parB Probable chromosome-partitioning protein ParB, Pseudomonas putida [P0A151]

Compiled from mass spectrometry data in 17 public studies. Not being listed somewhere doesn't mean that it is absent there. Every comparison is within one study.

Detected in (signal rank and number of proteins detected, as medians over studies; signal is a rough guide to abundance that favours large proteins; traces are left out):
- cultured cells	no. 610 of 2000 (16 studies, middle half 490 to 700)

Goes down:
- 2-aminoethylphosphonate as sole phosphorus source vs low phosphate [membrane-enriched fraction of cultured Pseudomonas putida BIRD-1 ΔaepXVW mutant cells]: 2.5× (n=3)
- 1 g/L isoprenol vs glucose [Pseudomonas putida KT2440 wild-type cells carrying plasmid pTE518]: 1.8× (n=2)
- 2 g/L isoprenol vs glucose [Pseudomonas putida KT2440 wild-type cells carrying plasmid pTE518]: 2× (n=2)
- CRISPRi PP_0813+PP_0814+PP_0815 vs control strain [Pseudomonas putida KT2440 CRISPRi strains engineered for isoprenol production]: 1.6× (n=3)
- CRISPRi PP_0814+PP_0815+PP_1506 vs control strain [Pseudomonas putida KT2440 CRISPRi strains engineered for isoprenol production]: 2.7× (n=3)